# PIP2 34:0

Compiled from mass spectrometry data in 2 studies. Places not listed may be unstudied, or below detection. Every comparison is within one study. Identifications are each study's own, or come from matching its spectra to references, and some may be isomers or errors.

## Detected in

* brain (Mus musculus)  1 study
* kidney (Mus musculus)  1 study
* pancreas (Mus musculus)  1 study
* skeletal muscle (Mus musculus)  1 study
* stomach (Mus musculus)  1 study
* testis (Mus musculus)  1 study
* embryonic fibroblasts (Mus musculus)  1 study
* cerebral cortex (Mus musculus)  1 study
* embryonic brain hemisphere (Mus musculus)  1 study

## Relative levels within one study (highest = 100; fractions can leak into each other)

* Mus musculus: brain 100, testis 57, stomach 34, kidney 16, down to white adipose tissue 1

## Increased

* embryonic brain cortex of C57BL/6N mice | Mboat7 knockout vs heterozygous, at E11.5 | 4.7× (n=3)
* embryonic brain cortex of C57BL/6N mice | Mboat7 knockout vs heterozygous, at E12.5 | 4.6× (n=3)
* embryonic brain cortex of C57BL/6N mice | neural-specific (Sox1-Cre) Mboat7 knockout vs Sox1-Cre heterozygous, at E12.5 | 3.6× (n=4)
* embryonic brain cortex of C57BL/6N mice | Mboat7 knockout vs heterozygous, at E13.5 | 6.8× (n=6); this study has 2 more such comparisons
* immortalized mouse embryonic fibroblasts | LPIAT1 knockout vs wild type | 4.3× (n=8)

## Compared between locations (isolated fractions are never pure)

* Mus musculus | liver vs brain | 36× lower (n=3)
* Mus musculus | white adipose tissue vs liver | 4.2× lower (n=3)